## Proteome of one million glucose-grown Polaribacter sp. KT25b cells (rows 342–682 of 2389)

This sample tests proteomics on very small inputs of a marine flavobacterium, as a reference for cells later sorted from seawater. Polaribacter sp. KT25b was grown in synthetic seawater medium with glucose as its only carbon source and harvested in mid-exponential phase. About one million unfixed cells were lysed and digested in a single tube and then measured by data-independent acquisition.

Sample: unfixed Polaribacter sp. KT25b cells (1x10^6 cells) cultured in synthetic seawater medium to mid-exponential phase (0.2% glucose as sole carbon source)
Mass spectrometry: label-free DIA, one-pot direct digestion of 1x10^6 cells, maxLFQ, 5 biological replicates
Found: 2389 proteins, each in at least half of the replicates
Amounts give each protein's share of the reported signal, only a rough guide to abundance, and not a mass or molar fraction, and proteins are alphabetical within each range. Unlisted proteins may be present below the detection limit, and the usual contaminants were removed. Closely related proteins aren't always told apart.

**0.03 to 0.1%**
id,name
A0A1H1KTD9,Putative redox protein
A0A1H1KU55,"Hemolysin, contains CBS domains"
A0A1H1KUN3,Aspartate--tRNA ligase
A0A1H1KUR2,FeS assembly SUF system protein
A0A1H1KUW7,Phosphoribosyl pyrophosphate synthase
A0A1H1KUX9,"Fructose-1,6-bisphosphatase class 1"
A0A1H1KV02,2-isopropylmalate synthase
A0A1H1KV41,Ketol-acid reductoisomerase
A0A1H1KVV8,
A0A1H1KVW9,Glycine--tRNA ligase
A0A1H1KVY9,Thiol-disulfide isomerase or thioredoxin
A0A1H1KW16,Methionine aminopeptidase
A0A1H1KWH9,LemA protein
A0A1H1KWI5,Alanine--tRNA ligase
A0A1H1KWQ4,DNA polymerase I
A0A1H1KWY4,Uncharacterized protein
A0A1H1KX78,Leucine rich repeat-containing protein
A0A1H1KX89,Uncharacterized protein
A0A1H1KXD8,Listeria/Bacterioides repeat-containing protein/Por secretion system C-terminal sorting domain-containing protein
A0A1H1KY68,Por secretion system C-terminal sorting domain-containing protein
A0A1H1KZ17,Rod shape-determining protein MreB
A0A1H1KZH3,Acetyl-coenzyme A carboxylase carboxyl transferase subunit beta
A0A1H1KZL6,"Fe-S cluster biogenesis protein NfuA, 4Fe-4S-binding domain"
A0A1H1KZM8,Uncharacterized protein
A0A1H1KZY5,"Outer membrane receptor proteins, mostly Fe transport"
A0A1H1L0R1,"Putative binding domain-containing protein, N-terminal"
A0A1H1L0Y0,DNA topoisomerase 1
A0A1H1L146,S-adenosylmethionine synthase
A0A1H1L1B2,"Transcriptional regulator, BadM/Rrf2 family"
A0A1H1L1Y3,Galactokinase
A0A1H1L1Y5,Galactose-1-phosphate uridylyltransferase
A0A1H1L225,Uncharacterized protein
A0A1H1L286,O-succinylhomoserine sulfhydrylase
A0A1H1L291,Serine O-acetyltransferase
A0A1H1L2C4,5-methyltetrahydrofolate--homocysteine methyltransferase
A0A1H1L371,Methylenetetrahydrofolate reductase
A0A1H1L3B1,Na(+)-translocating NADH-quinone reductase subunit F
A0A1H1L3E3,DUF3857 domain-containing protein
A0A1H1L400,Na(+)-translocating NADH-quinone reductase subunit C
A0A1H1L482,Na(+)-translocating NADH-quinone reductase subunit A
A0A1H1L4H4,Deoxyadenosine/deoxycytidine kinase
A0A1H1L5D6,Na(+)-translocating NADH-quinone reductase subunit B
A0A1H1L5E4,Uncharacterized protein
A0A1H1L8L3,Cytidyltransferase-like domain-containing protein
A0A1H1L8Z9,Putative K(+)-stimulated pyrophosphate-energized sodium pump
A0A1H1L9D1,Electron transfer flavoprotein alpha subunit apoprotein
A0A1H1L9J8,Inorganic pyrophosphatase
A0A1H1LAM4,Branched-chain-amino-acid aminotransferase
A0A1H1LBU9,Uncharacterized protein
A0A1H1LC65,Aspartyl/glutamyl-tRNA(Asn/Gln) amidotransferase subunit A
A0A1H1LCL9,Tryptophan synthase beta chain
A0A1H1LCP4,Anthranilate synthase component 2
A0A1H1LCU6,Asp-tRNAAsn/Glu-tRNAGln amidotransferase C subunit
A0A1H1LDA7,Lysine--2-oxoglutarate reductase
A0A1H1LDB0,"Zn-dependent amino-or carboxypeptidase, M28 family"
A0A1H1LDI3,Amidohydro_3 domain-containing protein
A0A1H1LDX2,3-deoxy-8-phosphooctulonate synthase
A0A1H1LFE1,Uncharacterized protein
A0A1H1LFG6,Outer membrane insertion C-terminal signal
A0A1H1LFS8,23S rRNA (Guanosine2251-2'-O)-methyltransferase
A0A1H1LI50,Carbamoyl-phosphate synthase small chain
A0A1H1LIY8,50S ribosomal protein L15
A0A1H1LKY2,Glycine dehydrogenase (decarboxylating)
A0A1H1LKY7,D-3-phosphoglycerate dehydrogenase
A0A1H1LL10,SH3 domain-containing protein
A0A1H1LN11,Phosphopantetheine adenylyltransferase
A0A1H1LP38,Uncharacterized protein
A0A1H1LP44,Orotate phosphoribosyltransferase
A0A1H1LPZ4,Ribosomal silencing factor RsfS
A0A1H1LQ44,PASTA domain-containing protein
A0A1H1LR28,Phosphatidylserine decarboxylase
A0A1H1LR44,Sucrose-6F-phosphate phosphohydrolase
A0A1H1LRS9,3-oxoacyl-[acyl-carrier-protein] synthase 3
A0A1H1LS50,CoA_binding domain-containing protein
A0A1H1LSU7,ABC-2 type transport system permease protein
A0A1H1LSY5,"Transcriptional regulator, TetR family"
A0A1H1LU28,"Exopolyphosphatase / guanosine-5'-triphosphate,3'-diphosphate pyrophosphatase"
A0A1H1LUS1,Pyrimidine operon attenuation protein / uracil phosphoribosyltransferase
A0A1H1LUX6,Outer membrane protein TolC
A0A1H1LV40,Dihydrolipoamide acetyltransferase component of pyruvate dehydrogenase complex
A0A1H1LVE3,"Glutamate-1-semialdehyde 2,1-aminomutase"
A0A1H1LWU0,Gliding motility-associated C-terminal domain-containing protein
A0A1H1LWW6,Uncharacterized protein
A0A1H1LXB5,Acetate kinase
A0A1H1LYJ4,Probable transcriptional regulatory protein SAMN05216503_0909
A0A1H1LYQ3,Phosphate acetyltransferase
A0A1H1M0F4,Do/DeqQ family serine protease
A0A1H1M0K2,"ATP-binding cassette protein, ChvD family"
A0A1H1M2X5,Uncharacterized protein
A0A1H1M3D8,DUF5606 domain-containing protein
A0A1H1M3E0,UDP-N-acetylglucosamine diphosphorylase/glucosamine-1-phosphate N-acetyltransferase
A0A1H1M431,Uncharacterized protein
A0A1H1M511,CinA-like protein
A0A1H1M5G8,"1,4-dihydroxy-2-naphthoyl-CoA synthase"
A0A1H1M6S3,Uncharacterized protein
A0A1H1M899,NusB antitermination factor
A0A1H1M8L6,Protein translocase subunit yajC
A0A1H1M8L7,Cysteine synthase
A0A1H1M9A4,"DNA-binding response regulator, OmpR family, contains REC and winged-helix (WHTH) domain"
A0A1H1MA29,Pentapeptide repeat-containing protein
A0A1H1MBQ4,Long-chain acyl-CoA synthetase
A0A1H1MBS9,Peptidase_M1 domain-containing protein
A0A1H1MC14,"Putative auto-transporter adhesin, head GIN domain"
A0A1H1MCA6,Por secretion system C-terminal sorting domain-containing protein
A0A1H1MCG6,"6,7-dimethyl-8-ribityllumazine synthase"
A0A1H1MD09,Tetratricopeptide repeat-containing protein
A0A1H1MDL0,Dihydroorotate dehydrogenase (quinone)
A0A1H1MDP9,Peptidase family M28
A0A1H1MF03,Ribosomal RNA large subunit methyltransferase H
A0A1H1MFA5,Corrinoid adenosyltransferase
A0A1H1MHY0,N-succinyl-L-ornithine transcarbamylase
A0A1H1MI66,Gamma-glutamyl phosphate reductase
A0A1H1MIL8,Acetylornithine aminotransferase
A0A1H1MIW6,Bifunctional NAD(P)H-hydrate repair enzyme
A0A1H1MIY4,Acetylornithine deacetylase
A0A1H1MJM4,"Regulator of protease activity HflC, stomatin/prohibitin superfamily"
A0A1H1MK14,Argininosuccinate lyase
A0A1H1MKR0,N-acetyl-gamma-glutamyl-phosphate reductase
A0A1H1MLQ1,"Sortilin, neurotensin receptor 3"
A0A1H1MN63,Adenylosuccinate lyase
A0A1H1MQ89,ATP-dependent RNA helicase DeaD
A0A1H1MQK5,ATPase components of ABC transporters with duplicated ATPase domains
A0A1H1MSW4,Peroxiredoxin Q/BCP
A0A1H1MU92,Protein-glutamate O-methyltransferase
A0A1H1MVH4,Copper-containing nitrite reductase
A0A1H1MVH5,GTP pyrophosphokinase
A0A1H1MWG7,Polyphosphate glucokinase
A0A1H1MX97,HlyD family secretion protein
A0A1H1MYD5,ATP-dependent RNA helicase DeaD
A0A1H1N1T9,Histidinol-phosphate aminotransferase
A0A1H1N1W4,Histidine biosynthesis bifunctional protein HisB
A0A1H1N3E3,"Uncharacterized conserved protein, DUF2126 family"
A0A1H1N3L1,"Oxaloacetate decarboxylase, gamma chain"
A0A1H1N4A9,Heterodimeric methylmalonyl-CoA mutase large subunit
A0A1H1N4R3,Histidine biosynthesis bifunctional protein HisIE
A0A1H1N8A7,Thiol-disulfide isomerase or thioredoxin
A0A1H1NK80,Nitroreductase
A0A1H1NL74,Nucleoid-associated protein SAMN05216503_1639
A0A1H1NMQ8,Uncharacterized protein
A0A1H1NNS4,Protein GrpE
A0A1H1NQZ7,"2-keto-4-pentenoate hydratase/2-oxohepta-3-ene-1,7-dioic acid hydratase (Catechol pathway)"
A0A1H1NS19,Aminomethyltransferase
A0A1H1NTY6,D-3-phosphoglycerate dehydrogenase
A0A1H1NVA9,DNA polymerase III subunit gamma/tau
A0A1H1NX27,Fumarylacetoacetase
A0A1H1NXN0,Superfamily II DNA or RNA helicase
A0A1H1NYZ8,Pyrimidine operon attenuation protein / uracil phosphoribosyltransferase
A0A1H1NZ17,Homospermidine synthase (Spermidine-specific)
A0A1H1NZ53,3-oxoacyl-[acyl-carrier-protein] reductase
A0A1H1NZH2,Chaperone protein ClpB
A0A1H1NZV6,UDP-3-O-[3-hydroxymyristoyl] glucosamine N-acyltransferase
A0A1H1P006,Acyl-[acyl-carrier-protein]--UDP-N-acetylglucosamine O-acyltransferase
A0A1H1P1A3,CheY chemotaxis protein or a CheY-like REC (Receiver) domain
A0A1H1P490,Formimidoyltetrahydrofolate cyclodeaminase
A0A1H1P563,DNA helicase
A0A1H1P5D4,Uncharacterized protein
A0A1H1P6J7,"Two component transcriptional regulator, LytTR family"
A0A1H1P7J4,Cytochrome c oxidase cbb3-type subunit I/II
A0A1H1P7Q1,Cupin domain-containing protein
A0A1H1P8T1,4Fe-4S dicluster domain-containing protein
A0A1H1PBX9,Starch-binding associating with outer membrane
A0A1H1PC29,"Polyphosphate kinase 2, PA0141 family"
A0A1H1PCJ9,Periplasmic chaperone for outer membrane proteins SurA
A0A1H1PER6,Predicted ATPase
A0A1H1PG46,Site-specific recombinase XerD
A0A1H1PNV1,Tetratricopeptide repeat-containing protein
A0A1H1PPH0,Uncharacterized protein
A0A1H1PPJ7,"Putative auto-transporter adhesin, head GIN domain"
A0A1H1PRC8,HPt (Histidine-containing phosphotransfer) domain-containing protein
A0A1H1PSJ2,Arginine--tRNA ligase
A0A1H1PT01,Dihydrolipoyl dehydrogenase
A0A1H1PTA0,"Outer membrane protein, YaiO family"
A0A1H1PUJ7,CTP synthase
A0A1H1PUN8,Membrane protein insertase YidC
A0A1H1PVK2,Uncharacterized protein
A0A1H1PVN2,Enoyl-[acyl-carrier-protein] reductase
A0A1H1PVW7,RNA polymerase Rpb6
A0A1H1PXJ2,Enoyl-[acyl-carrier-protein] reductase
A0A1H1PXP1,Ribosomal-protein-alanine N-acetyltransferase
A0A1H1PYU9,Uncharacterized protein
A0A1H1PZ18,Phosphoribosylaminoimidazole-succinocarboxamide synthase
A0A1H1PZS2,Uncharacterized protein
A0A1H1Q2B1,Mannose-6-phosphate isomerase
A0A1H1Q2W4,DNA-sulfur modification-associated
A0A1H1Q2Y8,AAA domain-containing protein
A0A1H1Q4V0,Acetyl-CoA C-acetyltransferase
A0A1H1Q5G2,Thiol-disulfide isomerase or thioredoxin
A0A1H1QAD9,30S ribosomal protein S21
A0A1H1QAW7,"Alanine or glycine:cation symporter, AGCS family"
A0A1H1QC37,Uncharacterized protein
A0A1H1QC45,Dipeptidase D
A0A1H1QE47,4-hydroxy-tetrahydrodipicolinate reductase
A0A1H1QF01,Uncharacterized protein
A0A1H1QF14,Thioredoxin
A0A1H1QFK3,Catalase-peroxidase
A0A1H1QFM9,Acetyl-CoA acyltransferase
A0A1H1QN42,Uncharacterized protein
A0A1H1QQE1,Uridine kinase
A0A1H1QQI3,Cytochrome c-type biogenesis protein CcsB
A0A1H1QR65,LysM domain-containing protein
A0A1H1QRA0,GMP synthase [glutamine-hydrolyzing]
A0A1H1QSN3,Glycosyltransferase involved in cell wall bisynthesis
A0A1H1QSU1,Glycosyltransferase involved in cell wall bisynthesis
A0A1H1QT22,O-antigen polysaccharide polymerase Wzy
A0A1H1QU92,UDP-N-acetyl-D-galactosamine dehydrogenase
A0A1H1QUE8,UDP-N-acetyl-2-amino-2-deoxyglucuronate dehydrogenase
A0A1H1QUQ7,"Lipopolysaccharide biosynthesis protein, LPS:glycosyltransferase"
A0A1H1QVB6,Nitrogen regulatory protein P-II family
A0A1H1QVU7,"Sodium/proton antiporter, NhaD family"
A0A1H1QX19,50S ribosomal protein L35
A0A1H1QXY0,"Alpha-1,4-glucan:maltose-1-phosphate maltosyltransferase"
A0A1H1QY51,"1,4-alpha-glucan branching enzyme GlgB"
A0A1H1QY52,Alpha-glucosidase
A0A1H1QY92,AIR synthase
A0A1H1QYJ1,DUF4136 domain-containing protein
A0A1H1R007,PepX_C domain-containing protein
A0A1H1R071,Uncharacterized protein
A0A1H1R112,Putative signal transducing protein
A0A1H1R2K9,Cytokinin riboside 5'-monophosphate phosphoribohydrolase
A0A1H1R2V7,Signal transduction histidine kinase
A0A1H1R496,Pseudouridine synthase
A0A1H1R513,Uncharacterized iron-regulated protein
A0A1H1R6R9,Carboxyl-terminal processing protease
A0A1H1R7Y0,"OmpA-OmpF porin, OOP family"
A0A1H1R9M0,Aminotransferase
A0A1H1R9P5,Cell division protein FtsA
A0A1H1R9S0,Cell division protein FtsZ
A0A1H1RAP5,Ribosomal RNA small subunit methyltransferase H
A0A1H1RAV1,Pimeloyl-ACP methyl ester carboxylesterase
A0A1H1RBM4,Ferrous iron transport protein B
A0A1H1RBY3,Zinc metalloprotease
A0A1H1RCR2,Flotillin
A0A1H1RDM7,Ribonucleoside-diphosphate reductase
A0A1H1RDP6,Por secretion system C-terminal sorting domain-containing protein
A0A1H1RFC8,Small conductance mechanosensitive channel
A0A1H1RFP5,Outer membrane protein
A0A1H1RG52,Cytochrome c oxidase subunit 3
A0A1H1RGJ4,Outer membrane protein beta-barrel domain-containing protein
A0A1H1RGW1,Allosteric NADP-dependent malic enzyme
A0A1H1RH56,Leucine--tRNA ligase
A0A1H1RH68,Malonyl CoA-acyl carrier protein transacylase
A0A1H1RJ43,"Nucleotide-binding universal stress protein, UspA family"
A0A1H1RKK4,"Transcriptional regulator, LacI family"
A0A1H1RLL5,Response regulator receiver domain-containing protein
A0A1H1RLT2,Pimeloyl-ACP methyl ester carboxylesterase
A0A1H1RM76,Beta-barrel assembly machine subunit BamA
A0A1H1RMK0,Periplasmic chaperone for outer membrane proteins Skp
A0A1H1RNJ6,Calcium-dependent protein kinase
A0A1H1RNN0,Elongation factor 4
A0A1H1RRT3,Glucose-1-phosphate thymidylyltransferase
A0A1H1RSL2,Por secretion system C-terminal sorting domain-containing protein
A0A1H1RT54,3-deoxy-D-manno-octulosonate 8-phosphate phosphatase (KDO 8-P phosphatase)
A0A1H1RTV0,Uncharacterized protein
A0A1H1RYU2,Tryptophan--tRNA ligase
A0A1H1RZ11,Uncharacterized protein
A0A1H1RZI7,Penicillin-insensitive transglycosylase
A0A1H1S041,"Two-component sensor histidine kinase, contains HisKA and HATPase domains"
A0A1H1S102,Peptidase family M1
A0A1H1S1G7,Exodeoxyribonuclease III
A0A1H1S1S6,"Glyoxylase, beta-lactamase superfamily II"
A0A1H1S1Y0,Glutaminyl-tRNA synthetase
A0A1H1S334,Histidine triad (HIT) family protein
A0A1H1S3F2,Transcription elongation factor GreA
A0A1H1S3H5,Peptidyl-dipeptidase Dcp
A0A1H1S536,Thiol-disulfide isomerase or thioredoxin
A0A1H1S624,"Glyoxylase, beta-lactamase superfamily II"
A0A1H1S6G9,Quinol:cytochrome c oxidoreductase monoheme cytochrome subunit
A0A1H1S7A7,Quinol:cytochrome c oxidoreductase pentaheme cytochrome subunit
A0A1H1S7K5,Transcription termination/antitermination protein NusA
A0A1H1S8G6,Endonuclease/Exonuclease/phosphatase family protein
A0A1H1SAE2,Ribonuclease G
A0A1H1SDL6,Enoyl-CoA hydratase
A0A1H1SDL8,1-acyl-sn-glycerol-3-phosphate acyltransferase
A0A1H1SDQ7,Acyl-[acyl-carrier-protein] desaturase
A0A1H1SER9,Iron-sulfur cluster carrier protein
A0A1H1SGT4,"Glycosyltransferase, catalytic subunit of cellulose synthase and poly-beta-1,6-N-acetylglucosamine synthase"
A0A1H1SGY5,Glycosyl transferases group 1
A0A1H1SH05,Glycosyltransferase involved in cell wall bisynthesis
A0A1H1SH29,Uncharacterized protein
A0A1H1SH64,Outer membrane efflux protein
A0A1H1SHE8,Guanylate kinase
A0A1H1SHH8,HPt domain-containing protein
A0A1H1SI42,3-oxoacyl-[acyl-carrier-protein] synthase 3
A0A1H1SIV9,Predicted oxidoreductase
A0A1H1SJK2,"Two component transcriptional regulator, LytTR family"
A0A1H1SKI7,Glutamine--fructose-6-phosphate aminotransferase [isomerizing]
A0A1H1SM64,Multidrug efflux pump subunit AcrB
A0A1H1SPS5,ATP synthase subunit delta
A0A1H1SQI2,Uncharacterized protein
A0A1H1SR76,Uncharacterized protein
A0A1H1SSS3,Uroporphyrinogen-III synthase
A0A1H1SV69,Uncharacterized protein
A0A1H1SX75,Protein RecA
A0A1H1SXD4,tRNA uridine 5-carboxymethylaminomethyl modification enzyme MnmG
A0A1H1SXF6,Uncharacterized protein
A0A1H1T0X1,"Outer membrane receptor proteins, mostly Fe transport"
A0A1H1T165,Seryl-tRNA synthetase
A0A1H1T1C5,Iron-regulated ABC transporter permease protein SufD
A0A1H1T419,Xaa-Pro aminopeptidase
A0A1H1T4P1,"Sortilin, neurotensin receptor 3"
A0A1H1T4P5,Succinate dehydrogenase / fumarate reductase cytochrome b subunit
A0A1H1T4R0,Putative transport protein
A0A1H1T6T5,HNHc domain-containing protein
A0A1H1T7H5,Methionine--tRNA ligase
A0A1H1T8M0,Oxygen tolerance
A0A1H1T8R3,Outer membrane protein OmpA
A0A1H1T8V7,TPR repeat-containing protein
A0A1H1TA68,Ca-activated chloride channel family protein
A0A1H1TD06,cAMP-binding domain of CRP or a regulatory subunit of cAMP-dependent protein kinases

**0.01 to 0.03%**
id,protein
A0A1H1KUL9,Cysteine desulfuration protein SufE
A0A1H1KZQ4,"ATP-binding cassette, subfamily F, member 3"
A0A1H1KZT7,Asparagine--tRNA ligase
A0A1H1L180,1-aminocyclopropane-1-carboxylate deaminase
A0A1H1L4J5,3-oxoacyl-[acyl-carrier protein] reductase
A0A1H1LJ80,Short-chain dehydrogenase
A0A1H1LJP0,Glutamine cyclotransferase
A0A1H1LR62,Sulfite reductase (NADPH) flavoprotein alpha-component
A0A1H1LYF6,NAD(P)H-dependent FMN reductase
A0A1H1LZT9,Uncharacterized protein
A0A1H1MCG2,16S rRNA (Cytosine967-C5)-methyltransferase
A0A1H1MDW8,Alcohol dehydrogenase
A0A1H1MGR5,Arsenate reductase
A0A1H1MM81,DUF853 domain-containing protein
A0A1H1MQS6,"Uncharacterized conserved protein, DUF2147 family"
A0A1H1N2Q8,"Uncharacterized conserved protein, circularly permuted ATPgrasp superfamily"
A0A1H1NEM6,MoxR-like ATPase
A0A1H1NHA1,Peptidase T
A0A1H1NQW7,Diaminopimelate decarboxylase
A0A1H1P5N3,"CxxC motif-containing protein, DUF1111 family"
A0A1H1P7U6,Putative peptidoglycan binding domain-containing protein
A0A1H1P8T8,Uncharacterized protein
A0A1H1PTX3,Cytidylate kinase
A0A1H1QCP8,Chromosome partitioning protein
A0A1H1QTJ6,Glycosyltransferase involved in cell wall bisynthesis
A0A1H1QX91,Uncharacterized protein
A0A1H1QXH6,Glycogen synthase (ADP-glucose)
A0A1H1RQ23,Ferrous iron transport protein B
A0A1H1RS59,Uncharacterized protein
A0A1H1SSK0,Uncharacterized protein
A0A1H1SYX4,3-methyl-2-oxobutanoate hydroxymethyltransferase
A0A1H1TER1,"Nucleotide-binding universal stress protein, UspA family"